Title: RHTO_02774 – DEAD/DEAH box type DNA/RNA helicase in Rhodotorula toruloides [M7WWQ6]

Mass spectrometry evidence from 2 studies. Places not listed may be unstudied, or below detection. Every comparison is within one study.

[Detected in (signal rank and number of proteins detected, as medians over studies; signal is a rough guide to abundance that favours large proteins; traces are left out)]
  cultured cells | rank 1100 of 2000 (1 study)

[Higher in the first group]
  120 h stationary phase vs 48 h exponential phase [Rhodotorula toruloides cells grown on xylose in batch bioreactors]: 2.1x (n=3)
  168 h late stationary phase vs 48 h exponential phase [Rhodotorula toruloides cells grown on xylose in batch bioreactors]: 2.3x (n=3)